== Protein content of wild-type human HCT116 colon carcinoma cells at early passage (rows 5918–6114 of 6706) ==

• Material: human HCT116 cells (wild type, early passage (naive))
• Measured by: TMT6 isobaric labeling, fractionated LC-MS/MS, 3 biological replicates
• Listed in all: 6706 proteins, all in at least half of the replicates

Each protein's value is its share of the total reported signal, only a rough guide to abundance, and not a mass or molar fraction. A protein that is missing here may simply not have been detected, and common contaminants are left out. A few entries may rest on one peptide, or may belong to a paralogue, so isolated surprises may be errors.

ZCCHC2 (Zinc finger CCHC domain-containing protein 2): 11 ppm, seen in 2 of 3; SLC35A2 (UDP-galactose translocator): 11 ppm, seen in 2 of 3; NADSYN1 (Glutamine-dependent NAD(+) synthetase): 11 ppm, seen in 2 of 3; TAF3 (Transcription initiation factor TFIID subunit 3): 11 ppm, seen in 2 of 3; RNASEH1 (Ribonuclease H1): 11 ppm, seen in 2 of 3; HS6ST2 (Heparan-sulfate 6-O-sulfotransferase 2): 11 ppm, seen in 2 of 3; PRRX2 (Paired mesoderm homeobox protein 2): 11 ppm, seen in 2 of 3; BOLA3 (BolA-like protein 3): 11 ppm, seen in 2 of 3; FBXL8 (F-box/LRR-repeat protein 8): 11 ppm, seen in 2 of 3; BID (BH3-interacting domain death agonist): 11 ppm, seen in 2 of 3.
TUT1 (Speckle targeted PIP5K1A-regulated poly(A) polymerase): 11 ppm, seen in 2 of 3; POLR2M (DNA-directed RNA polymerase II subunit GRINL1A): 11 ppm, seen in 2 of 3; ELF1 (ETS-related transcription factor Elf-1): 11 ppm, seen in 2 of 3; KHK (Ketohexokinase): 11 ppm, seen in 2 of 3; SASH1 (SAM and SH3 domain-containing protein 1): 11 ppm, seen in 2 of 3; ZZZ3 (ZZ-type zinc finger-containing protein 3): 11 ppm, seen in 2 of 3; GTSF1 (Family with sequence similarity 112, member B, isoform CRA_b): 11 ppm, seen in 2 of 3; DYNC2I2 (Cytoplasmic dynein 2 intermediate chain 2): 11 ppm; RNF113A (E3 ubiquitin-protein ligase RNF113A): 11 ppm, seen in 2 of 3; MB21D2 (Nucleotidyltransferase MB21D2): 11 ppm.
CLOCK (Circadian locomoter output cycles protein kaput): 11 ppm, seen in 2 of 3; FASTKD1 (FAST kinase domain-containing protein 1, mitochondrial): 11 ppm, seen in 2 of 3; ICE1 (Little elongation complex subunit 1): 11 ppm, seen in 2 of 3; TFAP2D (Transcription factor AP-2-delta): 11 ppm; WDR59 (GATOR2 complex protein WDR59): 11 ppm; DTNB (Dystrobrevin beta): 11 ppm, seen in 2 of 3; ISOC2 (Isochorismatase domain-containing protein 2): 11 ppm; HYAL2 (Hyaluronidase-2): 11 ppm, seen in 2 of 3; DTX3L (E3 ubiquitin-protein ligase DTX3L): 11 ppm, seen in 2 of 3; G6PC3 (Glucose-6-phosphatase 3): 11 ppm, seen in 2 of 3.
SLC1A4 (Neutral amino acid transporter A): 11 ppm, seen in 2 of 3; GYLTL1B (Glycosyltransferase-like protein LARGE2): 11 ppm; TSC22D2 (TSC22 domain family protein 2): 11 ppm, seen in 2 of 3; TAF1B (TATA box-binding protein-associated factor RNA polymerase I subunit B): 11 ppm; ADAM19 (Disintegrin and metalloproteinase domain-containing protein 19): 11 ppm; TBC1D22B (TBC1 domain family member 22B): 11 ppm; FBXL19 (F-box/LRR-repeat protein 19): 11 ppm, seen in 2 of 3; CDC37L1 (Hsp90 co-chaperone Cdc37-like 1): 11 ppm; FIRRM (FIGNL1-interacting regulator of recombination and mitosis): 11 ppm, seen in 2 of 3; CYSTM1 (Cysteine-rich and transmembrane domain-containing protein 1): 11 ppm, seen in 2 of 3.
NOS1AP (Carboxyl-terminal PDZ ligand of neuronal nitric oxide synthase protein): 11 ppm, seen in 2 of 3; ZCCHC10 (Zinc finger CCHC domain-containing protein 10): 11 ppm; CDK8 (Cyclin-dependent kinase 8): 11 ppm; SH3BP4 (SH3 domain-binding protein 4): 11 ppm, seen in 2 of 3; STRIP2 (Striatin-interacting protein 2): 11 ppm, seen in 2 of 3; C7orf25 (UPF0415 protein C7orf25): 11 ppm, seen in 2 of 3; WIPF3 (WAS/WASL-interacting protein family member 3): 11 ppm, seen in 2 of 3; DAAM1 (Disheveled-associated activator of morphogenesis 1): 11 ppm; GPATCH2L (G patch domain-containing protein 2-like): 10 ppm, seen in 2 of 3; PRELID3B (PRELI domain containing protein 3B): 10 ppm, seen in 2 of 3.
DCAF15 (DDB1- and CUL4-associated factor 15): 10 ppm, seen in 2 of 3; EME1 (Structure-specific endonuclease subunit EME1): 10 ppm; HOMEZ (Homeobox and leucine zipper protein Homez): 10 ppm, seen in 2 of 3; ARNT (Aryl hydrocarbon receptor nuclear translocator): 10 ppm, seen in 2 of 3; TSPAN15 (Tetraspanin-15): 10 ppm, seen in 2 of 3; WARS2 (Tryptophan--tRNA ligase, mitochondrial): 10 ppm, seen in 2 of 3; PHF12 (PHD finger protein 12): 10 ppm; FCHSD1 (F-BAR and double SH3 domains protein 1): 10 ppm, seen in 2 of 3; DPY19L4 (Probable C-mannosyltransferase DPY19L4): 10 ppm, seen in 2 of 3; SFMBT1 (Scm-like with four MBT domains protein 1): 10 ppm.
PGAP2 (FGF receptor activating protein 1, isoform CRA_e): 10 ppm, seen in 2 of 3; CRYM (Ketimine reductase mu-crystallin): 10 ppm; CLTA (Clathrin light chain A): 10 ppm, seen in 2 of 3; FAM58A (Cyclin-related protein FAM58A): 10 ppm, seen in 2 of 3; SGSM3 (Small G protein signaling modulator 3): 10 ppm, seen in 2 of 3; ATG4C (Cysteine protease ATG4C): 10 ppm, seen in 2 of 3; GPC4 (Glypican-4): 10 ppm; CCDC167 (Coiled-coil domain-containing protein 167): 10 ppm; TMEM67 (Meckelin): 10 ppm, seen in 2 of 3; TMOD2 (Tropomodulin 2 (Neuronal), isoform CRA_a): 10 ppm, seen in 2 of 3.
DPYSL4 (Dihydropyrimidinase-related protein 4): 10 ppm; SIRT3 (NAD-dependent protein deacetylase sirtuin-3, mitochondrial): 10 ppm, seen in 2 of 3; SOCS6 (Suppressor of cytokine signaling 6): 10 ppm, seen in 2 of 3; CEP41 (Centrosomal protein of 41 kDa): 10 ppm; ZNF770 (Zinc finger protein 770): 10 ppm, seen in 2 of 3; NADK (NAD kinase): 10 ppm, seen in 2 of 3; GALNT5 (Polypeptide N-acetylgalactosaminyltransferase 5): 10 ppm, seen in 2 of 3; GGCX (Vitamin K-dependent gamma-carboxylase): 10 ppm, seen in 2 of 3; MRPL53 (Large ribosomal subunit protein mL53): 10 ppm, seen in 2 of 3; CLDN12 (Claudin-12): 10 ppm, seen in 2 of 3.
DPP4 (Dipeptidyl peptidase 4): 10 ppm, seen in 2 of 3; KIFAP3 (Kinesin-associated protein 3): 10 ppm, seen in 2 of 3; TXNDC15 (Thioredoxin domain-containing protein 15): 10 ppm, seen in 2 of 3; SUFU (Suppressor of fused homolog): 10 ppm; PLIN2 (Perilipin-2): 10 ppm, seen in 2 of 3; DZANK1 (Double zinc ribbon and ankyrin repeat-containing protein 1): 10 ppm, seen in 2 of 3; BAHD1 (Bromo adjacent homology domain-containing 1 protein): 10 ppm, seen in 2 of 3; NPRL2 (GATOR1 complex protein NPRL2): 10 ppm, seen in 2 of 3; HMGN3 (High mobility group nucleosome-binding domain-containing protein 3): 10 ppm, seen in 2 of 3; TRDMT1 (tRNA (cytosine(38)-C(5))-methyltransferase): 10 ppm, seen in 2 of 3.
CYP2U1 (Cytochrome P450 2U1): 10 ppm, seen in 2 of 3; ZFYVE27 (Protrudin): 10 ppm; IPO13 (Importin-13): 10 ppm, seen in 2 of 3; SP3 (Transcription factor Sp3): 9.9 ppm, seen in 2 of 3; C15orf40 (UPF0235 protein C15orf40): 9.9 ppm, seen in 2 of 3; APBB1 (Amyloid beta A4 precursor protein-binding family B member 1): 9.9 ppm, seen in 2 of 3; HECW1 (E3 ubiquitin-protein ligase HECW1): 9.8 ppm, seen in 2 of 3; NCS1 (Neuronal calcium sensor 1): 9.8 ppm, seen in 2 of 3; FOXC1 (Forkhead box protein C1): 9.8 ppm, seen in 2 of 3; GLT8D1 (Glycosyltransferase 8 domain-containing protein 1): 9.8 ppm, seen in 2 of 3.
PLD1 (Phospholipase D1): 9.8 ppm; DCUN1D3 (DCN1-like protein 3): 9.8 ppm, seen in 2 of 3; BICD1 (BICD1 protein): 9.8 ppm; RPP14 (Ribonuclease P protein subunit p14): 9.8 ppm, seen in 2 of 3; METTL9 (Methyltransferase-like protein 9): 9.8 ppm, seen in 2 of 3; SECISBP2 (Selenocysteine insertion sequence-binding protein 2): 9.8 ppm; NACC2 (Nucleus accumbens-associated protein 2): 9.8 ppm, seen in 2 of 3; KDM2B (Lysine-specific demethylase 2B): 9.8 ppm, seen in 2 of 3; SCMH1 (Polycomb protein SCMH1): 9.7 ppm, seen in 2 of 3; C9orf85 (Uncharacterized protein C9orf85): 9.7 ppm, seen in 2 of 3.
PER1 (Period circadian protein homolog 1): 9.7 ppm, seen in 2 of 3; DNAJC25 (DnaJ homolog subfamily C member 25): 9.7 ppm, seen in 2 of 3; MAPK8 (Mitogen-activated protein kinase 8): 9.7 ppm, seen in 2 of 3; ARID4A (AT-rich interactive domain-containing protein 4A): 9.7 ppm; TGDS (dTDP-D-glucose 4,6-dehydratase): 9.7 ppm, seen in 2 of 3; AMDHD1 (Probable imidazolonepropionase): 9.7 ppm; DOHH (Deoxyhypusine hydroxylase): 9.7 ppm, seen in 2 of 3; COQ3 (Ubiquinone biosynthesis O-methyltransferase, mitochondrial): 9.7 ppm, seen in 2 of 3; MBIP (MAP3K12-binding inhibitory protein 1): 9.6 ppm, seen in 2 of 3; TMEM168 (Transmembrane protein 168): 9.6 ppm, seen in 2 of 3.
MRPS33 (28S ribosomal protein S33, mitochondrial): 9.6 ppm, seen in 2 of 3; PPP3CC (Serine/threonine-protein phosphatase 2B catalytic subunit gamma isoform): 9.6 ppm, seen in 2 of 3; FABP6 (Gastrotropin): 9.6 ppm, seen in 2 of 3; KCTD6 (BTB/POZ domain-containing protein KCTD6): 9.5 ppm, seen in 2 of 3; GARRE1 (Granule associated Rac and RHOG effector protein 1): 9.5 ppm, seen in 2 of 3; SEMA4C (Semaphorin-4C): 9.5 ppm, seen in 2 of 3; TRIML2 (Probable E3 ubiquitin-protein ligase TRIML2): 9.5 ppm, seen in 2 of 3; UVRAG (UV radiation resistance-associated gene protein): 9.5 ppm, seen in 2 of 3; MBP (Myelin basic protein): 9.5 ppm, seen in 2 of 3; DGKH (Diacylglycerol kinase): 9.5 ppm, seen in 2 of 3.
TMCC3 (Transmembrane and coiled-coil domain family 3, isoform CRA_c): 9.5 ppm, seen in 2 of 3; TRAPPC6B (Trafficking protein particle complex subunit 6B): 9.4 ppm, seen in 2 of 3; CYB561 (Cytochrome b561): 9.4 ppm, seen in 2 of 3; TRIM5 (Tripartite motif-containing protein 5): 9.4 ppm; RAB27A (Ras-related protein Rab-27A): 9.4 ppm, seen in 2 of 3; PHACTR2 (Phosphatase and actin regulator): 9.4 ppm; SLC26A6 (Solute carrier family 26 member 6): 9.4 ppm; NAGA (Alpha-N-acetylgalactosaminidase): 9.4 ppm, seen in 2 of 3; TMC6 (Transmembrane channel-like protein 6): 9.4 ppm, seen in 2 of 3; SPDL1 (Protein Spindly): 9.4 ppm, seen in 2 of 3.
DONSON (Protein downstream neighbor of Son): 9.3 ppm, seen in 2 of 3; IRAK4 (Interleukin-1 receptor-associated kinase 4): 9.3 ppm, seen in 2 of 3; TSPAN4 (Tetraspanin): 9.3 ppm, seen in 2 of 3; COMMD7 (COMM domain-containing protein 7): 9.3 ppm, seen in 2 of 3; RNF8 (E3 ubiquitin-protein ligase RNF8): 9.3 ppm, seen in 2 of 3; PTPN3 (Tyrosine-protein phosphatase non-receptor type): 9.3 ppm, seen in 2 of 3; CBLB (Cas-Br-M (Murine) ecotropic retroviral transforming sequence b, isoform CRA_a): 9.3 ppm; GSTO2 (Glutathione S-transferase omega-2): 9.3 ppm, seen in 2 of 3; SNX19 (Sorting nexin-19): 9.3 ppm; SIAH1 (E3 ubiquitin-protein ligase SIAH1): 9.3 ppm, seen in 2 of 3.
TMEM104 (Transmembrane protein 104): 9.2 ppm, seen in 2 of 3; JAGN1 (Protein jagunal homolog 1): 9.2 ppm; PEF1 (Peflin): 9.2 ppm, seen in 2 of 3; NFATC2IP (NFATC2-interacting protein): 9.2 ppm, seen in 2 of 3; H2BC12L (Histone H2B type F-S): 9.2 ppm, seen in 2 of 3; CD58 (CD58 antigen, (Lymphocyte function-associated antigen 3), isoform CRA_c): 9.2 ppm, seen in 2 of 3; TYW3 (tRNA wybutosine-synthesizing protein 3 homolog): 9.2 ppm, seen in 2 of 3; EPHA1 (Ephrin type-A receptor 1): 9.2 ppm, seen in 2 of 3; C12ORF4 (Protein C12orf4): 9.2 ppm, seen in 2 of 3; WDR19 (WD repeat-containing protein 19): 9.2 ppm.
IGFBP2 (Insulin-like growth factor-binding protein 2): 9.1 ppm, seen in 2 of 3; KIAA1107 (Uncharacterized protein KIAA1107): 9.1 ppm, seen in 2 of 3; PTPN14 (Tyrosine-protein phosphatase non-receptor type 14): 9.1 ppm; CAMK1D (Calcium/calmodulin-dependent protein kinase type 1D): 9.1 ppm; TRAF3 (TNF receptor-associated factor 3): 9.1 ppm, seen in 2 of 3; SOX15 (Transcription factor SOX-15): 9 ppm, seen in 2 of 3; N4BP2 (NEDD4-binding protein 2): 9 ppm; PICK1 (PRKCA-binding protein): 9 ppm, seen in 2 of 3; STK17A (Serine/threonine-protein kinase 17A): 9 ppm, seen in 2 of 3; B4GALT3 (Beta-1,4-galactosyltransferase 3): 9 ppm, seen in 2 of 3.
SEC14L1 (SEC14-like protein 1): 9 ppm, seen in 2 of 3; COX20 (Cytochrome c oxidase assembly protein COX20, mitochondrial): 9 ppm, seen in 2 of 3; MVB12B (Multivesicular body subunit 12B): 9 ppm, seen in 2 of 3; XRCC3 (DNA repair protein XRCC3): 9 ppm, seen in 2 of 3; FAIM (Fas apoptotic inhibitory molecule 1): 9 ppm; TBC1D7 (TBC1 domain family member 7): 9 ppm; NABP2 (SOSS complex subunit B1): 8.9 ppm, seen in 2 of 3; ARL2BP (ADP-ribosylation factor-like protein 2-binding protein): 8.9 ppm, seen in 2 of 3; CINP (Cyclin-dependent kinase 2-interacting protein): 8.9 ppm, seen in 2 of 3; SHANK2 (SH3 and multiple ankyrin repeat domains protein 2): 8.9 ppm, seen in 2 of 3.
IGF1R (Tyrosine-protein kinase receptor): 8.9 ppm; SVIP (Small VCP/p97-interacting protein): 8.9 ppm, seen in 2 of 3; DSE (Dermatan-sulfate epimerase): 8.8 ppm, seen in 2 of 3; SLC25A46 (Mitochondrial outer membrane protein SLC25A46): 8.8 ppm; TRO (Trophinin): 8.8 ppm, seen in 2 of 3; CKAP2L (Cytoskeleton-associated protein 2-like): 8.8 ppm, seen in 2 of 3; C3orf38 (Uncharacterized protein C3orf38): 8.8 ppm, seen in 2 of 3; ANKRD52 (Serine/threonine-protein phosphatase 6 regulatory ankyrin repeat subunit C): 8.8 ppm, seen in 2 of 3; ADIPOR1 (Adiponectin receptor protein 1): 8.8 ppm; GRB10 (Growth factor receptor-bound protein 10): 8.8 ppm, seen in 2 of 3.
AAGAB (Alpha- and gamma-adaptin-binding protein p34): 8.8 ppm, seen in 2 of 3; DAP (Death-associated protein 1): 8.7 ppm, seen in 2 of 3; POLR2L (DNA-directed RNA polymerases I, II, and III subunit RPABC5): 8.7 ppm, seen in 2 of 3; FBXO46 (F-box only protein 46): 8.7 ppm, seen in 2 of 3; NPTXR (Neuronal pentraxin receptor): 8.7 ppm, seen in 2 of 3; P3H4 (Endoplasmic reticulum protein SC65): 8.7 ppm, seen in 2 of 3; FAM175A (BRCA1-A complex subunit Abraxas): 8.7 ppm.